Bile acids in the blood serum of lean male Wistar rats

Serum from lean male Wistar rats kept on standard chow was analysed with a targeted bile acid panel. These rats served as healthy controls in a study of gastric bypass, fecal transplantation and antibiotics in diet-induced obese rats. Circulating bile acids come mostly from intestinal reabsorption, so they reflect both liver synthesis and gut microbial processing.

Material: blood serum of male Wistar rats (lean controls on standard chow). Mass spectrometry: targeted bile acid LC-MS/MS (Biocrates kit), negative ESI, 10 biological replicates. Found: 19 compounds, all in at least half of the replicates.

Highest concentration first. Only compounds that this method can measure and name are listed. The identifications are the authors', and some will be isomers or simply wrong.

{"Metabolite": "Ursodeoxycholic acid", "Detected in": "10/10"}
{"Metabolite": "Cholic acid", "Detected in": "10/10"}
{"Metabolite": "Taurocholic acid", "Detected in": "10/10"}
{"Metabolite": "Tauromuricholic acid", "Detected in": "10/10"}
{"Metabolite": "beta-Muricholic acid", "Detected in": "9/10"}
{"Metabolite": "Taurochenodeoxycholic acid", "Detected in": "10/10"}
{"Metabolite": "alpha-Muricholic acid", "Detected in": "10/10"}
{"Metabolite": "Tauroursodeoxycholic acid", "Detected in": "10/10"}
{"Metabolite": "Chenodeoxycholic acid", "Detected in": "10/10"}
{"Metabolite": "Glycocholic acid", "Detected in": "10/10"}
{"Metabolite": "Deoxycholic acid", "Detected in": "10/10"}
{"Metabolite": "omega-Muricholic acid", "Detected in": "10/10"}
{"Metabolite": "Taurodeoxycholic acid", "Detected in": "10/10"}
{"Metabolite": "Hyodeoxycholic acid", "Detected in": "10/10"}
{"Metabolite": "Glycoursodeoxycholic acid", "Detected in": "10/10"}
{"Metabolite": "Glycochenodeoxycholic acid", "Detected in": "10/10"}
{"Metabolite": "Lithocholic acid", "Detected in": "7/10"}
{"Metabolite": "Glycodeoxycholic acid", "Detected in": "10/10"}
{"Metabolite": "Taurolithocholic acid", "Detected in": "10/10"}

Taurine conjugates clearly exceed the matching glycine conjugates, as is typical for rodents.